Title: Phosphotyrosine sites in human TMD8 lymphoma cells expressing BTK L528W versus wild-type BTK

TMD8 is a human activated B-cell-like diffuse large B-cell lymphoma line whose survival depends on chronic B-cell receptor signalling through the kinase BTK. L528W is a drug-resistance mutation in the BTK kinase domain that impairs its enzymatic activity. Cells carrying either form were given vehicle, stimulated through surface IgM, and treated with pervanadate to block tyrosine phosphatases. Tyrosine-phosphorylated peptides were then enriched with an antibody and quantified.

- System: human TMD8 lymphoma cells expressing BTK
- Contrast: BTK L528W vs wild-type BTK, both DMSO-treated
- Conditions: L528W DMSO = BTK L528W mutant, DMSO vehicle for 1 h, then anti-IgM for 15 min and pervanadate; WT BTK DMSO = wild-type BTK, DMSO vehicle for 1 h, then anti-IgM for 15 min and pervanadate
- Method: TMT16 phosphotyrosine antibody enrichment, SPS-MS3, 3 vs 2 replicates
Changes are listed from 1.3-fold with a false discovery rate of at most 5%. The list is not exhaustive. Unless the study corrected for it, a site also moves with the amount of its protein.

Of 740 phosphotyrosine sites tested, 160 were higher and 149 lower in “L528W DMSO” than in “WT BTK DMSO”.

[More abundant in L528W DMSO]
gene	site	protein_id	fold	consistent_replicates	q
TJP2	Y269	Q9UDY2	8.1x	3/3	4e-06
INPP5D	Y865	Q92835	6.7x	3/3	5e-06
FES	Y513	P07332	6.4x	3/3	4e-05
BTLA	Y282	Q7Z6A9	5.8x	3/3	5e-06
PTPN1	Y66	P18031	3.7x	3/3	0.0002
FES	Y713	P07332	3.1x	3/3	0.0006
BANK1	Y630	Q8NDB2	2.8x	3/3	0.0002
CBLB/CBL	Y363	Q13191	2.8x	3/3	0.0004
SAMSN1	Y160	Q9NSI8	2.7x	3/3	4e-05
STAM2	Y374	O75886	2.7x	3/3	0.001
LIMD1	Y21	Q9UGP4	2.7x	3/3	0.0005
MAPK7	Y221	Q13164	2.6x	3/3	0.001
SAMSN1	Y104	Q9NSI8	2.6x	3/3	0.0007
FLII	Y946	Q13045	2.6x	3/3	0.0004
MAPK13	Y182	O15264	2.5x	3/3	0.0002
TYK2	Y292	P29597	2.5x	3/3	0.0003
TYK2	Y1054	P29597	2.5x	3/3	8e-05
FGD6	Y748	Q6ZV73	2.4x	3/3	0.0005
MAPK10	Y223	P53779	2.4x	3/3	0.0005
USP15	Y271	Q9Y4E8	2.3x	3/3	0.0002
ZNF330	Y253	Q9Y3S2	2.3x	3/3	0.0004
STAM	Y198	Q92783	2.3x	3/3	0.0005
FER	Y714	P16591	2.3x	3/3	0.007
FGD6	Y760	Q6ZV73	2.3x	3/3	0.002
LARP4	Y68	Q71RC2	2.2x	3/3	0.0001
SIGLEC5	Y544	O15389	2.2x	3/3	0.0005
STK4	Y433	Q13043	2.2x	3/3	0.0002
SHB	Y246	Q15464	2.1x	3/3	0.001
ARAP2	Y77	Q8WZ64	2.1x	3/3	0.0009
TUBA1B/TUBA1C	Y103	P68363	2.1x	3/3	0.003
SH2D3C	Y183	Q8N5H7	2.1x	3/3	0.001
PLCG2	Y753	P16885	2x	3/3	0.0006
SIGLEC5	Y520	O15389	2x	3/3	0.001
CDC123	Y301	O75794	2x	3/3	0.0002
CDV3	Y244	Q9UKY7	2x	3/3	0.002
ERCC6L	Y696	Q2NKX8	2x	3/3	0.0005
TBCB	Y98	Q99426	2x	3/3	0.009
LRRC59	Y203	Q96AG4	2x	3/3	0.0004
STAM2	Y192	O75886	2x	3/3	0.0004
GSK3A	Y279	P49840	1.9x	3/3	0.0005
WAS	Y291	P42768	1.9x	3/3	0.02
ATXN2L	Y277	Q8WWM7	1.9x	3/3	0.0004
RAPGEF6	Y1490	Q8TEU7	1.9x	3/3	0.002
MAPKAPK2	Y367	P49137	1.9x	3/3	0.0008
EEF1A1	Y141	P68104	1.9x	3/3	0.0009
DYRK1B	Y273	Q9Y463	1.8x	3/3	0.001
PRP4K	Y849	Q13523	1.8x	3/3	0.0005
ANKS1A	Y455	Q92625	1.8x	3/3	0.001
PRKD2	Y378	Q9BZL6	1.8x	3/3	0.005
DIS3L2	Y137	Q8IYB7	1.8x	3/3	0.0005
KIDINS220	Y1572	Q9ULH0	1.8x	3/3	0.0005
CSK	Y184	P41240	1.8x	3/3	0.001
PKP3	Y176	Q9Y446	1.8x	3/3	0.0004
ETS1	Y205	P14921	1.8x	3/3	0.02
TMEM192	Y213	Q8IY95	1.8x	3/3	0.002
MAPK9	Y185	P45984	1.8x	3/3	0.0005
DOK1	Y449	Q99704	1.8x	3/3	0.003
SON	Y1790	P18583	1.8x	3/3	0.0005
NFATC2	Y752	Q13469	1.8x	3/3	0.004
NCK1	Y105	P16333	1.8x	3/3	0.0005
TTYH2	Y494	Q9BSA4	1.8x	3/3	0.0008
PLCG1	Y783	P19174	1.8x	3/3	0.0009
ABRAXAS2	Y342	Q15018	1.8x	3/3	0.01
MAPK14	Y182	Q16539	1.8x	3/3	0.003
ARHGAP35	Y1105	Q9NRY4	1.7x	3/3	0.001
HSPD1	Y243	P10809	1.7x	3/3	0.02
CBL	Y552	P22681	1.7x	3/3	0.004
IRF4	Y62	Q15306	1.7x	3/3	0.001
EIF3L	Y40	Q9Y262	1.7x	3/3	0.002
PRAG1	Y413	Q86YV5	1.7x	3/3	0.002
SIT1	Y148	Q9Y3P8	1.7x	3/3	0.002
TRIP4	Y345	Q15650	1.7x	3/3	0.006
MAPK3	Y204	P27361	1.7x	3/3	0.001
SLTM	Y297	Q9NWH9	1.7x	3/3	0.001
PRKCD	Y313	Q05655	1.7x	3/3	0.0008
PLCG2	Y759	P16885	1.7x	3/3	0.0006
KIAA1217	Y1194	Q5T5P2	1.7x	3/3	0.0005
ZPR1	Y451	O75312	1.7x	3/3	0.001
NUFIP2	Y619	Q7Z417	1.7x	3/3	0.01
PJA2	Y63	O43164	1.6x	3/3	0.001
CATSPERG	Y507	Q6ZRH7	1.6x	3/3	0.0006
PIK3C2A	Y73	O00443	1.6x	3/3	0.005
CDK2	Y15	P24941	1.6x	3/3	0.001
LARP1	Y699	Q6PKG0	1.6x	3/3	0.002
FTSJ1	Y260	Q9UET6	1.6x	3/3	0.005
ATIC	Y290	P31939	1.6x	3/3	0.04
HIPK2	Y361	Q9H2X6	1.6x	3/3	0.01
NCK2	Y110	O43639	1.6x	3/3	0.002
RB1	Y805	P06400	1.6x	3/3	0.006
KLC4	Y205	Q9NSK0	1.6x	3/3	0.009
SIRPA	Y429	P78324	1.6x	3/3	0.002
TUBA1B	Y282	P68363	1.6x	3/3	0.002
ACSL4	Y582	O60488	1.6x	3/3	0.003
PLCG2	Y1217	P16885	1.6x	3/3	0.001
ARAP2	Y473	Q8WZ64	1.6x	3/3	0.04
LAMTOR1	Y40	Q6IAA8	1.5x	3/3	0.005
NSFL1C	Y167	Q9UNZ2	1.5x	3/3	0.005
SLC9A9	Y631	Q8IVB4	1.5x	3/3	0.02
CCT5	Y274	P48643	1.5x	3/3	0.003
SNAP23	Y139	O00161	1.5x	3/3	0.005
YIPF5	Y42	Q969M3	1.5x	3/3	0.01
LPP	Y300	Q93052	1.5x	3/3	0.003
STAT3	Y705	P40763	1.5x	3/3	0.002
USP16	Y606	Q9Y5T5	1.5x	3/3	0.007
ALDOA/ALDOC	Y204	P04075	1.5x	3/3	0.01
XRN1	Y369	Q8IZH2	1.5x	3/3	0.02
RAD21	Y211	O60216	1.5x	3/3	0.006
MIA2	Y1111	Q96PC5	1.5x	3/3	0.006
KIF16B	Y1069	Q96L93	1.5x	3/3	0.005
HCLS1	Y140	P14317	1.5x	3/3	0.009
KIF5B	Y516	P33176	1.5x	3/3	0.04
PGK1	Y76	P00558	1.5x	3/3	0.006
NEK9	Y845	Q8TD19	1.5x	3/3	0.006
ANKS1A	Y834	Q92625	1.5x	3/3	0.005
HNRNPR	Y434	O43390	1.5x	3/3	0.02
CLNS1A	Y200	P54105	1.5x	3/3	0.01
PSMD11	Y415	O00231	1.5x	3/3	0.02
SEC16A	Y1339	O15027	1.5x	3/3	0.003
PTPN6	Y536	P29350	1.5x	3/3	0.005
ITSN2	Y968	Q9NZM3	1.5x	3/3	0.02
VPS50	Y597	Q96JG6	1.5x	3/3	0.01
PSMD2	Y226	Q13200	1.4x	3/3	0.006
USP24	Y2024	Q9UPU5	1.4x	3/3	0.009
PIK3AP1	Y694	Q6ZUJ8	1.4x	3/3	0.01
LARP1B	Y172	Q659C4	1.4x	3/3	0.05
SIGLEC10	Y691	Q96LC7	1.4x	3/3	0.02
XRN1	Y1394	Q8IZH2	1.4x	3/3	0.006
NUFIP2	Y218	Q7Z417	1.4x	3/3	0.005
SIGLEC10	Y667	Q96LC7	1.4x	3/3	0.03
MKI67	Y340	P46013	1.4x	3/3	0.03
SON	Y2192	P18583	1.4x	3/3	0.005
N4BP1	Y415	O75113	1.4x	3/3	0.004
TOM1	Y386	O60784	1.4x	3/3	0.009
PLCG2	Y1245	P16885	1.4x	3/3	0.007
FRYL	Y93	O94915	1.4x	3/3	0.01
MIA2	Y1127	Q96PC5	1.4x	3/3	0.03
LTV1	Y301	Q96GA3	1.4x	3/3	0.005
JAK2	Y570	O60674	1.4x	3/3	0.01
PPP1R18	Y230	Q6NYC8	1.4x	3/3	0.02
NUP160	Y1419	Q12769	1.4x	3/3	0.03
PPP1CA	Y255	P62136	1.4x	3/3	0.01
SLC2A5	Y485	P22732	1.4x	3/3	0.02
GEMIN8	Y179	Q9NWZ8	1.4x	3/3	0.02
PDLIM1	Y321	O00151	1.4x	3/3	0.01
STRIP1	Y373	Q5VSL9	1.4x	3/3	0.02
DICER1	Y1479	Q9UPY3	1.4x	3/3	0.05
PARK7	Y67	Q99497	1.4x	3/3	0.01
PTPN11	Y580	Q06124	1.4x	3/3	0.02
DNAJC2	Y548	Q99543	1.3x	3/3	0.01
BCAR3	Y266	O75815	1.3x	3/3	0.04
MINK1	Y706	Q8N4C8	1.3x	3/3	0.01
MAPKAPK3	Y346	Q16644	1.3x	3/3	0.02
USP22	Y524	Q9UPT9	1.3x	3/3	0.04
ARHGAP26	Y371	Q9UNA1	1.3x	3/3	0.03
PIKFYVE	Y1772	Q9Y2I7	1.3x	3/3	0.03
PEAK1	Y635	Q9H792	1.3x	3/3	0.04
CENPF	Y1848	P49454	1.3x	3/3	0.04
RPS3A	Y256	P61247	1.3x	3/3	0.01
MAP3K4	Y138	Q9Y6R4	1.3x	3/3	0.03
HCLS1	Y103	P14317	1.3x	3/3	0.02

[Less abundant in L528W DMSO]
gene	site	protein_id	fold	consistent_replicates	q
SNX18	Y55	Q96RF0	5.4x	3/3	0.0004
UBAP2	Y862	Q5T6F2	2.6x	3/3	4e-05
VIM	Y117	P08670	2.6x	3/3	0.0002
SCAI	Y82	Q8N9R8	2.6x	3/3	0.0002
STAT6	Y19	P42226	2.6x	3/3	0.002
PDCD5	Y73	O14737	2.5x	3/3	0.002
BTK	Y223	Q06187	2.4x	3/3	0.0003
KIF3B	Y738	O15066	2.4x	3/3	0.002
DDX17	Y75	Q92841	2.3x	3/3	0.02
MOCS3	Y409	O95396	2.3x	3/3	0.006
PABPC4	Y382	Q13310	2.2x	3/3	0.002
PABPC1	Y400	P11940	2.2x	3/3	0.0006
UBAP2	Y984	Q5T6F2	2.2x	3/3	0.0007
ELAVL1	Y200	Q15717	2.1x	3/3	0.0006
PMVK	Y68	Q15126	2.1x	3/3	0.0005
GIGYF1	Y935	O75420	2x	3/3	0.0004
ZNRD2	Y69	O60232	2x	3/3	0.002
BTK	Y461	Q06187	2x	3/3	0.001
PABPC4	Y297	Q13310	2x	3/3	0.002
SNRNP70	Y38	P08621	2x	3/3	0.04
FXR1	Y399	P51114	2x	3/3	0.002
CNN2	Y191	Q99439	2x	3/3	0.0002
PIK3C2A	Y1200	O00443	2x	3/3	0.0005
DUSP3	Y38	P51452	2x	3/3	0.0009
CKS2	Y17	P33552	2x	3/3	0.0005
MYO1E	Y950	Q12965	2x	3/3	0.0005
ACAP2	Y364	Q15057	2x	3/3	0.01
FAM120A	Y898	Q9NZB2	2x	3/3	0.0004
TCF25	Y179	Q9BQ70	2x	3/3	0.004
SND1	Y329	Q7KZF4	1.9x	3/3	0.0005
PAX5	Y388	Q02548	1.9x	3/3	0.005
AHNAK	Y836	Q09666	1.9x	3/3	0.0003
IDI1	Y173	Q13907	1.9x	3/3	0.004
ABI2	Y460	Q9NYB9	1.9x	3/3	0.006
CALM3	Y100	P0DP25	1.9x	3/3	0.002
TGS1	Y39	Q96RS0	1.9x	3/3	0.0004
TBL1XR1	Y446	Q9BZK7	1.9x	3/3	0.0003
NFX1	Y231	Q12986	1.9x	3/3	0.0003
PSMD9	Y70	O00233	1.9x	3/3	0.002
AHNAK	Y5836	Q09666	1.9x	3/3	0.0004
GEMIN4	Y284	P57678	1.9x	3/3	0.005
IQGAP2	Y630	Q13576	1.8x	3/3	0.002
LYN	Y473	P07948	1.8x	3/3	0.004
SF3A2	Y155	Q15428	1.8x	3/3	0.001
SKAP2	Y325	O75563	1.8x	3/3	0.008
BTK	Y134	Q06187	1.8x	3/3	0.0008
CARHSP1	Y63	Q9Y2V2	1.8x	3/3	0.002
STAT6	Y641	P42226	1.8x	3/3	0.0004
BTK	Y344	Q06187	1.8x	3/3	0.001
POLR2B	Y736	P30876	1.8x	3/3	0.002
ZNFX1	Y1424	Q9P2E3	1.8x	3/3	0.02
NAA35	Y646	Q5VZE5	1.7x	3/3	0.002
RPS8	Y83	P62241	1.7x	3/3	0.04
SFPQ	Y624	P23246	1.7x	3/3	0.001
FAM120A	Y1020	Q9NZB2	1.7x	3/3	0.002
AHNAK	Y715	Q09666	1.7x	3/3	0.0005
ATP6V1F	Y98	Q16864	1.7x	3/3	0.002
CDKN2AIP	Y115	Q9NXV6	1.7x	3/3	0.004
GRSF1	Y33	Q12849	1.7x	3/3	0.002
MPRIP	Y986	Q6WCQ1	1.7x	3/3	0.003
CD82	Y261	P27701	1.7x	3/3	0.02
AHNAK	Y964	Q09666	1.7x	3/3	0.0005
TNKS1BP1	Y90	Q9C0C2	1.6x	3/3	0.008
VIM	Y291	P08670	1.6x	3/3	0.03
HELZ	Y1326	P42694	1.6x	3/3	0.01
FUBP3	Y53	Q96I24	1.6x	3/3	0.003
MTMR3	Y820	Q13615	1.6x	3/3	0.02
SNRNP70	Y219	P08621	1.6x	3/3	0.02
UBR4	Y4096	Q5T4S7	1.6x	3/3	0.002
PPP2R5D	Y580	Q14738	1.6x	3/3	0.002
EIF4H	Y101	Q15056	1.6x	3/3	0.005
RAN	Y39	P62826	1.6x	3/3	0.006
KCNAB2	Y25	Q13303	1.6x	3/3	0.02
SMG7	Y944	Q92540	1.6x	3/3	0.01
ZNF324B	Y143	Q6AW86	1.6x	3/3	0.002
PLRG1	Y77	O43660	1.6x	3/3	0.02
TUT7	Y77	Q5VYS8	1.6x	3/3	0.002
PTPN6	Y208	P29350	1.6x	3/3	0.02
CNN2	Y231	Q99439	1.6x	3/3	0.002
BTK	Y334	Q06187	1.6x	3/3	0.01
PPP1R12A	Y496	O14974	1.6x	3/3	0.002
RPS14	Y72	P62263	1.6x	3/3	0.005
UPF1	Y1129	Q92900	1.5x	3/3	0.005
ERCC5	Y266	P28715	1.5x	3/3	0.05
PLCG2	Y482	P16885	1.5x	3/3	0.006
SMAD4	Y131	Q13485	1.5x	3/3	0.02
STK10	Y962	O94804	1.5x	3/3	0.002
RABEP1	Y426	Q15276	1.5x	3/3	0.02
SGTA	Y127	O43765	1.5x	3/3	0.03
AHNAK	Y1469	Q09666	1.5x	3/3	0.001
RABGAP1L	Y455	Q5R372	1.5x	3/3	0.003
IRF4	Y325	Q15306	1.5x	3/3	0.004
UBXN1	Y242	Q04323	1.5x	3/3	0.005
SNRNP70	Y136	P08621	1.5x	3/3	0.01
PRRC2C	Y26	Q9Y520	1.5x	3/3	0.006
BTK	Y361	Q06187	1.5x	3/3	0.04
IQGAP1	Y172	P46940	1.5x	3/3	0.008
FIP1L1	Y113	Q6UN15	1.5x	3/3	0.002
RBM5	Y791	P52756	1.5x	3/3	0.005
IRF4	Y414	Q15306	1.5x	3/3	0.002
FERMT3	Y504	Q86UX7	1.5x	3/3	0.009
EIF3CL	Y914	B5ME19	1.5x	3/3	0.006
EIF2B4	Y147	Q9UI10	1.5x	3/3	0.005
LRCH3	Y490	Q96II8	1.5x	3/3	0.002
PRPF8	Y2091	Q6P2Q9	1.5x	3/3	0.03
NPM1	Y271	P06748	1.5x	3/3	0.01
GAB1	Y627	Q13480	1.5x	3/3	0.008
LARP4B	Y470	Q92615	1.5x	3/3	0.002
TSC22D1	Y997	Q15714	1.5x	3/3	0.02
DPYSL2	Y499	Q16555	1.5x	3/3	0.004
GBF1	Y206	Q92538	1.5x	3/3	0.004
DNAJC7	Y38	Q99615	1.5x	3/3	0.01
RAB29	Y54	O14966	1.4x	3/3	0.04
KLC2	Y382	Q9H0B6	1.4x	3/3	0.004
MYH10	Y22	P35580	1.4x	3/3	0.004
BRAT1	Y675	Q6PJG6	1.4x	3/3	0.04
PKM	Y148	P14618	1.4x	3/3	0.005
CEP55	Y284	Q53EZ4	1.4x	3/3	0.003
CNN2	Y184	Q99439	1.4x	3/3	0.002
FUBP1	Y590	Q96AE4	1.4x	3/3	0.05
RUVBL2	Y172	Q9Y230	1.4x	3/3	0.007
PAK1/PAK2	Y474	Q13153	1.4x	3/3	0.02
ZNF766	Y131	Q5HY98	1.4x	3/3	0.005
BCAR1	Y67	P56945	1.4x	3/3	0.008
DDX20	Y756	Q9UHI6	1.4x	3/3	0.009
IKZF1	Y293	Q13422	1.4x	3/3	0.01
CFAP20	Y184	Q9Y6A4	1.4x	3/3	0.008
AKAP8	Y311	O43823	1.4x	3/3	0.02
PUM2	Y662	Q8TB72	1.4x	3/3	0.005
ITCH	Y420	Q96J02	1.4x	3/3	0.004
PSTPIP2	Y288	Q9H939	1.4x	3/3	0.006
GEMIN5	Y1039	Q8TEQ6	1.4x	3/3	0.007
SWAP70	Y517	Q9UH65	1.4x	3/3	0.006
PEAK1	Y531	Q9H792	1.4x	3/3	0.02
DVL3	Y17	Q92997	1.4x	3/3	0.005
POLR2B	Y92	P30876	1.4x	3/3	0.03
LPP	Y346	Q93052	1.4x	3/3	0.02
SMAD2	Y128	Q15796	1.4x	3/3	0.01
KIAA1217	Y548	Q5T5P2	1.4x	3/3	0.009
TRAPPC8	Y248	Q9Y2L5	1.4x	3/3	0.02
DVL2	Y27	O14641	1.3x	3/3	0.01
HNRNPA1	Y366	P09651	1.3x	3/3	0.03
CENPF	Y158	P49454	1.3x	3/3	0.02
HSP90AA1/HSP90AB1	Y284	P07900	1.3x	3/3	0.01
CFAP298	Y245	P57076	1.3x	3/3	0.01
PREX1	Y525	Q8TCU6	1.3x	3/3	0.03
LARP1	Y361	Q6PKG0	1.3x	3/3	0.02
TBC1D10B	Y577	Q4KMP7	1.3x	3/3	0.05
SACS	Y2509	Q9NZJ4	1.3x	3/3	0.02

BTK's autophosphorylation site Y223 and its kinase-domain site Y461 are lower with the L528W form, as expected for an enzymatically impaired kinase. Sites on negative regulators of B-cell receptor signalling are higher, including SHIP1 (INPP5D Y865), BTLA, CBL-B, SAMSN1 and the kinase FES. The mutant and wild-type lines were engineered separately, so some differences may reflect the lines rather than the mutation.